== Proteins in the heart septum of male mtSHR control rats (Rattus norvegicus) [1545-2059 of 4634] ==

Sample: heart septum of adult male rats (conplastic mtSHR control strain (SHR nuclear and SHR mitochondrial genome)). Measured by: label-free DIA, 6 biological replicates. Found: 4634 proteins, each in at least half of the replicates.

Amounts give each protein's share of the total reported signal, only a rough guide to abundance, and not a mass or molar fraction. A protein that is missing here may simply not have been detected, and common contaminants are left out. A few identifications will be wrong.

gene_name	protein_id	amount (ppm)	found_in
Mapkapk2	Q80ZF4	29	6/6
Sub1	Q63396	29	6/6
Mrps22	Q0D2L2	29	6/6
Lin7c	Q792I0	29	6/6
Atxn10	Q9ER24	29	6/6
Ndufaf1	F1LWG4	29	6/6
C4	P08649	29	6/6
Arf4	P61751	29	6/6
Cmc1	A0A8I6B5X8	29	6/6
Ddx39b	Q63413	29	6/6
Aarsd1	Q5XI97	29	6/6
Rpl13a	P35427	29	6/6
Cisd2	D4AAE9	29	6/6
Uqcc6	D3ZZG3	29	6/6
Capg	Q6AYC4	29	6/6
Tmem167a	D3ZKR8	29	6/6
Vps36	P0C0A2	29	6/6
Septin2	Q91Y81	29	6/6
RT1-Aw2	P15978	29	6/6
Map2k1	Q01986	29	6/6
Susd2	A0A0G2K0Q8	29	6/6
Tomm5	A0A1B0GWY3	29	6/6
Txndc12	Q498E0	29	6/6
Lmnb2	D3ZLC1	28	6/6
Cab39l	Q5XIJ7	28	6/6
Trim25	D4A9N5	28	6/6
Cpox	Q3B7D0	28	6/6
Yars2	Q5I0L3	28	6/6
Khsrp	Q99PF5	28	6/6
Hyi	F1LZJ4	28	6/6
Tmed1	Q5BK85	28	6/6
Lpp	Q5XI07	28	6/6
Dhx9	A0A8I6ABZ7	28	6/6
Itga1	P18614	28	6/6
Ddx6	D3ZD73	28	6/6
Mrpl47	Q3B8R7	28	6/6
Rdh14	D3ZUY0	28	6/6
Nadk2	Q1HCL7	28	6/6
Iscu	B2RZ79	28	6/6
Mrpl9	Q641X9	28	6/6
Hdlbp	Q9Z1A6	28	6/6
Ogdhl	D3ZQD3	28	6/6
Cops5	F7EUU4	28	6/6
Pgm3	B2RYN0	28	6/6
Ecpas	A0A8I6AH81	28	6/6
Tmed9	Q5I0E7	28	6/6
Cpne8	B5DEX3	28	6/6
Osbpl1a	Q8K4M9	28	6/6
Paip1	A0A0G2JVP5	28	6/6
Slc25a10	O89035	28	6/6
Cops8	Q6P4Z9	28	6/6
Ank2	F1LM42	28	6/6
Pcyox1	Q99ML5	28	6/6
Mrpl49	Q7TP77	28	6/6
Ankrd1	Q8R560	28	6/6
Tmem109	Q6AYQ4	27	6/6
Afg1l	Q32PX9	27	6/6
Sars1	Q6P799	27	6/6
Lias	Q5XIH4	27	6/6
Cnn3	P37397	27	6/6
Rps7	P62083	27	6/6
Ap2a2	P18484	27	6/6
Nme1	Q05982	27	6/6
Dync1i2	Q62871	27	6/6
Cacna2d1	P54290	27	6/6
Dbnl	Q9JHL4	27	6/6
Eif4h	Q5XI72	27	6/6
Mien1	D3ZSU7	27	6/6
Ppp3cb	P20651	27	6/6
Tfg	A0A0G2K9K4	27	6/6
Gnao1	P59215	27	6/6
Tmed4	G3V6N2	27	6/6
Eif3i	B0BNA7	27	6/6
ENSRNOG00000070192	A0A8I5ZY02	27	6/6
Ntpcr	A0A8I6GIM3	27	6/6
Bag6	Q6MG49	27	6/6
Septin9	Q9QZR6	27	6/6
Map2k6	Q925D6	27	6/6
Cpa3	P21961	27	6/6
Cse1l	D3ZPR0	27	6/6
Osbp	D4A9D8	27	6/6
Ppat	P35433	27	6/6
Psap	P10960	26	6/6
C5	P08650	26	6/6
Foxred1	D3ZEH2	26	6/6
Qrsl1	Q5FWT5	26	6/6
Pi4kb	O08561	26	6/6
Tmem33	Q9Z142	26	6/6
Serpind1	Q64268	26	6/6
Tardbp	A0A8I6GLU8	26	6/6
Strap	Q5XIG8	26	6/6
Smim12	D4ACP2	26	6/6
Fhit	Q9JIX3	26	6/6
Smyd2	Q7M6Z3	26	6/6
Aars1	P50475	26	6/6
Serpina6	P31211	26	6/6
Mycbp	A0A8I5ZT87	26	6/6
Rrbp1	F1M853	26	6/6
Myo1e	Q63356	26	6/6
Nars2	A0A8I6A5J1	26	6/6
Chmp2b	F1M8B7	26	6/6
Rnf114	Q6J2U6	26	6/6
Armc10	B1WBW4	26	6/6
Dhrs7b	Q5RJY4	26	6/6
Ethe1	A6J903	26	6/6
Ppp5c	P53042	26	6/6
ENSRNOG00000067603	A0A8I6A6C3	26	6/6
Fadd	Q8R2E7	26	6/6
Klc1	P37285	26	6/6
Ahcyl1	B5DFN2	26	6/6
Lrrc39	D3ZXS4	26	6/6
ENSRNOG00000067079	A0A8I6AB22	25	6/6
Gspt2	A0A096MJE3	25	6/6
Farsa	Q505J8	25	6/6
Ltbp4	D4A917	25	6/6
Mug2	Q6IE52	25	6/6
Ppm1f	Q9WVR7	25	6/6
Xpo1	Q80U96	25	6/6
Tomm40	Q75Q40	25	6/6
Etfrf1	D4AD58	25	6/6
Lamtor2	A0A1B0GWT7	25	6/6
Rps23	P62268	25	6/6
Qki	Q91XU1	25	6/6
Parl	Q3B8P0	25	6/6
Src	Q9WUD9	25	6/6
Cdnf	P0C5I0	25	6/6
Fdxr	P56522	25	6/6
Thop1	P24155	25	6/6
Msrb3	A0A8I6A7J1	25	6/6
Cdh5	A0A0G2K0I6	25	6/6
G4	Q6MG51	25	6/6
Add3	Q62847	25	6/6
RGD1560617	D4AEJ0	25	6/6
Nans	B1WC26	25	6/6
Eif4g2	A0A8I6A1T4	25	6/6
Fxr2	A0A8J8YNR6	25	6/6
C8a	D3ZWD6	25	6/6
Abhd11	D3ZXK4	25	6/6
Fbln1	A0A0G2JY81	25	6/6
Nedd4l	A0A8I6AEH7	25	6/6
Ppp1r7	Q5HZV9	25	6/6
AABR07044388.2	A0A8I6AJ44	25	6/6
Atp6v1g1	A0A8I6B3N3	25	6/6
Ppp3ca	P63329	25	6/6
Ptgr3	D4A264	25	6/6
Q63010	Q63010	25	6/6
Ecm1	Q62894	25	6/6
Pdlim4	P36202	25	6/6
Ubac1	Q5XIR9	25	6/6
Sh3bgrl1	A0A8I6GHH3	25	6/6
Penk	P04094	25	6/6
Dut	P70583	25	6/6
Tomm22	Q75Q41	25	6/6
Cnpy2	A0JN30	25	6/6
Snrpa	Q5U214	25	5/6
Cttn	Q66HL2	24	6/6
ENSRNOG00000066904	A0A8I5Y735	24	6/6
Naxe	B0BNM1	24	6/6
Ppm1k	A6K136	24	6/6
Mtfr1l	Q5XII9	24	6/6
Anp32e	Q5XIE0	24	6/6
Pycr3	Q5PQJ6	24	6/6
Nppa	P01161	24	5/6
Psmd9	Q9WTV5	24	6/6
Sgta	O70593	24	6/6
Lamp1	P14562	24	6/6
Psmf1	Q5XIU5	24	6/6
Chmp2a	A6KQL1	24	6/6
Ubxn1	Q499N6	24	6/6
Usp9x	A0A0G2K2C7	24	6/6
Ubap2l	A0A8I6ACU2	24	6/6
Uap1l1	B5DEH4	24	6/6
Uba3	Q99MI7	24	6/6
Rheb	Q62639	24	6/6
ENSRNOG00000071026	F1LYU4	24	5/6
ENSRNOG00000068610	A0A8I6A9G4	24	6/6
Sco1	G3V985	24	6/6
Itga6	G3V667	24	6/6
Mrpl45	D4A104	24	6/6
Abce1	A0A8I6GEV9	24	6/6
Fn3krp	B2RYN1	24	6/6
Prxl2b	D3ZVR7	24	6/6
Cyp4b1	P15129	24	6/6
Gja1	P08050	24	6/6
Tbcb	Q1RP74	24	6/6
Cpped1	Q66H71	24	6/6
Lamp2	P17046	24	6/6
Actr2	Q5M7U6	24	6/6
Isoc2	Q5U3Z3	24	6/6
Naa15	D3ZD89	24	6/6
Eif3h	Q6P9U8	24	6/6
Col14a1	D3ZZT9	24	6/6
Stub1	A6HD62	24	6/6
Ide	P35559	23	6/6
Ca4	P48284	23	6/6
Elavl1	B5DF91	23	6/6
Isg15	D4A3X3	23	5/6
Col4a3	F1LRJ1	23	6/6
Napg	A0A0G2K350	23	6/6
Svil	A0A8I6GFU3	23	6/6
Mrps21	B2RYT0	23	6/6
Csnk2b	P67874	23	6/6
Rap1b	Q62636	23	6/6
Thnsl2	Q5M7T9	23	6/6
Rraga	Q63486	23	6/6
Plbd1	Q5U2V4	23	6/6
Prph	P21807	23	6/6
Plpp3	P97544	23	6/6
Eea1	A0A8I5ZV67	23	6/6
Mrpl21	D3ZMR9	23	6/6
Stx12	G3V7P1	23	6/6
Arl1	P61212	23	6/6
Lpcat3	Q5FVN0	23	6/6
Naprt	Q6XQN1	23	6/6
Fsd2	D4ADN6	23	6/6
Csde1	P18395	23	6/6
Mrpl17	Q6PDW6	23	6/6
Mtx1	A0A0G2JU49	23	6/6
Pex19	Q9QYU1	23	6/6
Galt	P43424	23	6/6
Hmbs	P19356	23	6/6
Tmem256	A0A8I5YBI7	23	6/6
Ero1a	Q8R4A1	23	6/6
Usp24	F1LSM0	23	6/6
Dctn3l1	A0A8I6AIV4	23	6/6
Map2k3	M0R7E7	23	6/6
Fmc1	Q4G012	23	6/6
Gsr	P70619	23	6/6
Ssb	P38656	23	6/6
Nudt3	Q566C7	23	6/6
Copg1	Q4AEF8	23	6/6
ENSRNOG00000066971	A0A8I6AH36	23	6/6
Cuta	Q6MGD0	23	6/6
Hsph1	Q66HA8	23	6/6
Mcat	D3ZPF2	23	6/6
Aimp1	A0A8I6A263	23	6/6
Efhd2	Q4FZY0	22	6/6
Ndufaf6	D3ZN43	22	6/6
Lcp1	Q5XI38	22	6/6
Ppp1r14c	Q8R4R9	22	6/6
Rbm38	D3ZGE9	22	6/6
Usp15	Q9R085	22	6/6
Erh	B2RYQ5	22	6/6
Apoc2	G3V8D4	22	6/6
Crip1	P63255	22	6/6
Obsl1	D3ZZ80	22	6/6
Tstd3	G3V8W9	22	6/6
Cab39	A0A0G2JZH0	22	6/6
Lamtor1	Q6P791	22	6/6
Sec22b	Q4KM74	22	6/6
Rpl3	P21531	22	6/6
Mmab	A0A8I5ZM23	22	6/6
Mtif2	Q68FQ5	22	6/6
Lars2	A0A8I5ZU78	22	6/6
Crkl	Q5U2U2	22	6/6
Nhlrc2	D3ZLM5	22	6/6
Lsmem2	A0A8I6A425	22	6/6
Fn3k	D3ZZU8	22	6/6
Inpp1	A6INV6	22	6/6
Ppp1r3a	D3ZM60	22	6/6
Lsm3	D4A7U6	22	6/6
Prob1	F1M6Z4	22	6/6
Slc25a15	A0A0G2K309	22	6/6
Pcyt1a	P19836	22	6/6
Mesd	Q5U2R7	22	6/6
Podxl	Q9WTQ2	22	6/6
Aldh3a1	P11883	22	6/6
Lsm8	A6IE42	22	6/6
Cd48	P10252	22	6/6
Pir	Q5M827	22	6/6
Mrps9	A6INQ7	22	6/6
Slc25a5-ps9	A0A8I6A075	22	5/6
Ubr4	Q2TL32	22	6/6
Atp2b1	P11505	22	6/6
Etl4	A0A8I5YBN1	22	6/6
Cul1	A0A8I5Y0H0	22	6/6
Ppp2r3a	D3ZLD7	22	6/6
Mff	Q4KM98	21	6/6
Ctsl	P07154	21	6/6
Snx3	Q5U211	21	6/6
Oplah	P97608	21	6/6
Nmnat3	F7F588	21	6/6
Rab5b	A1L1J8	21	6/6
Cmas	P69060	21	6/6
Tomm34	Q3KRD5	21	6/6
Itga5	A0A8I5YCC9	21	6/6
Mrpl13	Q5XFW4	21	6/6
Alkbh3	Q5XIC8	21	6/6
Csnk2a1	P19139	21	6/6
Cdh11	F1MAH6	21	6/6
Ap3b1	D3ZIF5	21	6/6
Bnip3	Q9ET45	21	6/6
Aimp2	Q32PX2	21	6/6
Pfdn1	D3ZX38	21	6/6
Cotl1	B0BNA5	21	6/6
Spag9	A0A8I6B3N0	21	6/6
Matr3	P43244	21	6/6
Srprb	Q4FZX7	21	6/6
Ier3ip1	P85007	21	6/6
Atp1b3	Q63377	21	6/6
Homer1	Q9Z214	21	6/6
Dnajb2	A0A8I6A5U2	21	6/6
Rbm8a	Q27W01	21	6/6
Synm	G3V9G5	21	6/6
Ppp1r13l	F1LW07	21	6/6
Hopx	Q78ZR5	21	5/6
Pdap1	Q62785	21	6/6
Tpd52l2	Q6PCT3	21	6/6
Naga	Q66H12	21	6/6
Alyref	M0RBB1	21	6/6
Otud7b	A0A0G2K5N0	21	6/6
Stat3	P52631	21	6/6
Mfap5	A0A0G2K9S8	21	6/6
Btf3l4	D4A3I4	21	6/6
Tubb3	Q4QRB4	21	6/6
Cr1l	Q63135	21	6/6
Hnrnph1	Q8VHV7	21	6/6
Ube2r2	A0A8J8Y4N8	21	6/6
Abca14	F1M2Q5	21	6/6
Dnph1	O35820	21	6/6
Gimap4	Q8K3K9	21	6/6
Usp4	B2GUZ1	20	6/6
Mcam	Q9EPF2	20	6/6
Cald1	Q62736	20	6/6
Scrn2	Q6AYR8	20	6/6
Pi4k2a	Q99M64	20	6/6
Gpd2	P35571	20	6/6
Rtraf	F7EMB2	20	6/6
Txndc5	D3ZZC1	20	6/6
Coro1b	O89046	20	6/6
Gnpda1	B5DFC6	20	6/6
Mlf2	A0A0G2K8Z8	20	6/6
Tnpo1	A0A8I6AG33	20	6/6
Tpmt	Q9Z0T0	20	6/6
Capn1	P97571	20	6/6
Tjp1	A0A0G2K2P5	20	6/6
Myl9	Q64122	20	6/6
Copz1	A0A8I6GK73	20	6/6
Khdrbs3	Q9JLP1	20	6/6
Cyth1	P97694	20	6/6
Khdrbs1	Q91V33	20	6/6
G3bp2	F7F5P9	20	6/6
Denr	D3ZU54	20	6/6
Erap1	Q9JJ22	20	6/6
Eif2s2	A6KI11	20	6/6
Uggt1	Q9JLA3	20	6/6
Acaa1a	P21775	20	6/6
Myh7b	F7F0L5	20	4/6
Mrps15	Q5XI37	20	6/6
Septin8	B0BNF1	20	6/6
P20759	P20759	20	6/6
Tollip	A2RUW1	20	6/6
Tefm	Q4KM51	20	6/6
Ncam1	P13596	20	6/6
Spg7	Q7TT47	20	6/6
Mtch1	B0BN30	20	6/6
Coro1a	Q91ZN1	20	6/6
Aldh16a1	Q3T1L0	20	6/6
Ist1	Q568Z6	20	6/6
Actl6a	Q4KM87	20	6/6
Mrps26	Q9EPJ3	20	6/6
Dpp3	O55096	20	6/6
Rab5a	M0RC99	20	6/6
Fgf12	P61150	20	6/6
Rab3a	P63012	20	6/6
Hbs1l	Q6AXM7	20	6/6
Clint1	A0A8I5Y9G0	20	6/6
Vta1	A0A8I6A5Y0	20	6/6
Arhgef6	Q5XXR3	20	6/6
LOC100174910	G3V7R5	20	6/6
Sec24c	B5DEG8	20	6/6
Pdcl3	Q4KLJ8	20	6/6
Dpysl3	Q62952	20	6/6
Rcn1	D3ZUB0	20	6/6
Rab11fip5	A0A0G2K4A0	20	6/6
Csnk1a1	P97633	20	6/6
Mrps35	D4A9Z6	20	6/6
Hspa1a	P0DMW0	19	6/6
Ssr1	Q7TPJ0	19	6/6
Ppm1b	P35815	19	6/6
Myh13	A0A8I6AFM0	19	6/6
Clasp2	Q99JD4	19	6/6
Hnrnpa0	F1M3H8	19	6/6
Vps4b	A0A8I6GH80	19	6/6
Emc2	B0BNG0	19	6/6
Ddx19b	A0A8I6GAE6	19	6/6
Sec13	Q5XFW8	19	6/6
Mtres1	A6K6W9	19	6/6
Cul3	B5DF89	19	6/6
Arl3	P37996	19	6/6
Eif1	A0A8I5ZQ28	19	6/6
Eif3k	A0A8I5ZX76	19	6/6
Brox	Q4V8K5	19	6/6
Oxnad1	D4A0Y4	19	6/6
Cspg4	Q00657	19	6/6
Mrpl10	P0C2C4	19	6/6
Pfkp	P47860	19	6/6
Rps15-ps2	D3ZAK6	19	6/6
Pyroxd2	Q68FT3	19	6/6
Bzw1	Q6P7P5	19	6/6
Timm10b	Q9R1B1	19	6/6
Sqor	B0BMT9	19	6/6
C4bpa	Q63514	19	6/6
Nqo2	Q6AY80	19	6/6
AABR07065814.2	F1LZ11	19	6/6
Fry	A0A0G2K749	19	6/6
Mrpl22	P0C2C0	19	6/6
Tmed2	Q63524	19	6/6
Pars2	Q5M7W7	19	6/6
Lims2	A0A0G2KAE1	19	6/6
Atp6v1h	A0A8I5ZQ24	19	6/6
Slc30a9	A0A8I5ZUD8	19	6/6
Safb	O88453	18	6/6
Metap1	D3ZE72	18	6/6
Clip1	Q9JK25	18	6/6
Fbxo6	Q923V4	18	6/6
S100a10	P05943	18	6/6
Mlf1	A0A8I6AES2	18	6/6
ENSRNOG00000068908	F1M3X3	18	6/6
Asb2	Q5U2S6	18	6/6
Tmx4	G3V912	18	6/6
Chkb	O54783	18	6/6
Msra	Q923M1	18	6/6
Mrpl41	Q5BJX1	18	6/6
Trappc4	Q69BT7	18	6/6
Blmh	P70645	18	6/6
Gng11	P61954	18	5/6
Adamtsl5	A0A8I6GJQ1	18	6/6
Cyfip1	D4A8H8	18	6/6
Mrpl40	P83565	18	6/6
Mrpl15	A0A8I6A254	18	6/6
Bnip1	Q8VHI8	18	6/6
Caprin1	Q5M9G3	18	6/6
Gmppb	D4A746	18	6/6
Entpd2	O35795	18	6/6
ENSRNOG00000071049	A0A8I6GC23	18	6/6
Parp3	Q5U2U3	18	6/6
Actr10	A0A8I6GBD2	18	6/6
Pdia4	P38659	18	6/6
Arpc1b	O88656	18	6/6
Prkab1	P80386	18	6/6
Vps28	B5DEN9	18	6/6
Dip2c	D3ZZB0	18	6/6
Mars1	D3Z941	18	6/6
Fitm1	D3ZIQ3	18	6/6
F10	Q63207	18	6/6
Lgmn	Q9R0J8	18	6/6
Coq8b	Q6AY19	18	6/6
Ptbp3	Q9Z118	18	6/6
Mix23	D4A305	18	6/6
Rad23a	F7FJT3	18	6/6
Glg1	Q62638	18	6/6
Adprs	B0K017	18	6/6
Fdps	P05369	18	6/6
Cyrib	A0A0G2JXI6	18	6/6
Mmaa	D3ZNY3	18	6/6
Lgals9	P97840	18	6/6
Phykpl	A0A8J8XD81	18	6/6
Tacc2	A0A0G2K598	18	6/6
Appl1	D3ZWA8	18	6/6
Rnf123	D3ZXK7	18	6/6
Tnni3k	Q7TQP6	18	6/6
Higd2a	B2GV65	18	6/6
Coq2	Q499N4	18	6/6
Vps26b	B1WBS4	18	6/6
ENSRNOG00000063171	A0A8I6AJQ0	18	6/6
Igf2r	G3V824	18	6/6
Apex1	P43138	18	6/6
Mlec	Q5FVQ4	18	6/6
Mrpl2	Q498T4	18	6/6
F12	D3ZTE0	17	6/6
Pak2	Q64303	17	6/6
Prxl2a	Q6AXX6	17	6/6
Hmgb2	P52925	17	6/6
Enpep	P50123	17	6/6
Adck1	A0A8I5Y874	17	6/6
Dap3	A0A0G2K264	17	6/6
Map2k2	P36506	17	6/6
Mrpl19	D4A4A9	17	6/6
Chordc1	D4A4T9	17	6/6
Slc28a2	Q62773	17	6/6
Psmb8	P28064	17	6/6
Flad1	D4A4P4	17	6/6
Man2c1	P21139	17	6/6
Pelo	Q5XIP1	17	6/6
Tns2	A0A8I6AEG8	17	6/6
Stom	A0A8I5ZV26	17	6/6
Faf1	Q924K2	17	6/6
Cpb2	Q9EQV9	17	6/6
Postn	A0A8I6AHK0	17	6/6
Psmb9	P28077	17	6/6
Hsd11b1	P16232	17	6/6
Carnmt1	Q5BJZ6	17	6/6
Epb41l3	A6KF70	17	6/6
Ppp2r5c	D4A1A5	17	6/6
Wars2	F1M8H2	17	6/6
Emc1	D4A994	17	6/6
Rps4x	P62703	17	6/6
Myo18a	D3ZFD0	17	6/6
Dcun1d2	D4AD48	17	6/6
Pisd	D3ZAW2	17	6/6
Ap3m1	P53676	17	6/6
Acbd3	Q7TNY6	17	6/6
Coa7	D4AC65	17	6/6
Plgrkt	D4ACN8	17	6/6
Dync1li2	Q62698	17	6/6
Gpam	P97564	17	6/6
Glul	P09606	17	6/6
Nmt1	Q8K1Q0	17	6/6
Tbc1d4	D3ZGN0	17	6/6
Fastkd2	Q5M7V7	17	6/6
Card19	A0A8I6AAF1	17	6/6
Dhodh	Q63707	17	6/6
Msi2	A0A8I6AQW7	17	6/6
Mat2a	P18298	17	6/6